== KIF4B – Kinesin family member 4B, Chlorocebus sabaeus ==

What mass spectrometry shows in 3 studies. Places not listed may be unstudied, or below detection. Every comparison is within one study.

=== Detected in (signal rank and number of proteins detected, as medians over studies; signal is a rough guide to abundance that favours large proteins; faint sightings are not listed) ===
Vero E6 cells: #2100 of 5100 (2 studies, 610 to 3500)
COS-7 cells: #2600 of 7900 (1 study)
Vero E6 cells (Chlorocebus sabaeus with Severe acute respiratory syndrome coronavirus 2): #2600 of 5200 (2 studies, 1200 to 3900)